## ADP,ATP carrier protein 2, mitochondrial (AAC2), Arabidopsis thaliana [P40941]

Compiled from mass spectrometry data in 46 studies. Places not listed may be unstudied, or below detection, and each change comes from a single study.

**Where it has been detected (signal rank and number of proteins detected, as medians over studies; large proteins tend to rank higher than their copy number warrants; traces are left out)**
root; no. 46 of 5700 (6 studies, 9 to 310)
cell suspension culture; no. 50 of 4800 (1 study)
cultured cells; no. 58 of 4700 (2 studies, 41 to 75)
seedling (Arabidopsis thaliana with Actinacidiphila bryophytorum); no. 57 of 2400 (1 study)
seedling (Arabidopsis thaliana with Actinacidiphila cocklensis); no. 67 of 2400 (1 study)
shoot; no. 120 of 5200 (4 studies, 26 to 2300)
dry seed; no. 210 of 2800 (1 study)
seedling; no. 420 of 3900 (16 studies, middle half 150 to 1300)
embryo; no. 400 of 1900 (1 study)
rosette; no. 850 of 4600 (2 studies, 240 to 1500)
seed; no. 1400 of 7800 (1 study)
mature pollen; no. 1400 of 3700 (1 study)
whole plant; no. 1600 of 4800 (4 studies, 180 to 6800)
leaf; no. 1500 of 3700 (1 study)
leaf epidermis; no. 1700 of 3700 (1 study)
leaf epidermis (Arabidopsis thaliana with Fusarium graminearum); no. 1800 of 3600 (1 study)

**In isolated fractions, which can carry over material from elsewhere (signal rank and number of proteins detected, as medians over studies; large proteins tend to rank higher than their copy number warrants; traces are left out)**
pollen, mitochondria; no. 21 of 880 (1 study)
root, plasma membrane; no. 75 of 4800 (1 study)
inflorescence, nuclei-enriched extract; no. 170 of 3200 (1 study)
chloroplasts; no. 880 of 3700 (1 study)
seed, polysomes; no. 1100 of 5300 (1 study)
cell suspension culture, soluble fraction; no. 1600 of 6000 (1 study)

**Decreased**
cold (5 °C, 7 days) in the dark vs 20 °C at standard light, both with dexamethasone [leaves of hydroponically grown Arabidopsis thaliana plants carrying dexamethasone-inducible HvCKX2 (DEX:CKX)]: 3.1×

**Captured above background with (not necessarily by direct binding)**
CASP1-TurboID vs plasma membrane TurboID (SYP122) [streptavidin pull-downs from roots of Arabidopsis thaliana seedlings fed biotin]: 5× (n=3)
RPT4a pull-down vs untagged Col-0 control, both without ATP [affinity purifications from Arabidopsis thaliana seedlings]: 2.4× (n=3)
5PCP-InsP5 bead pull-down vs control beads [shoots of 3-week-old Arabidopsis thaliana seedlings]: quantified only in InsP7 analog beads (n=2)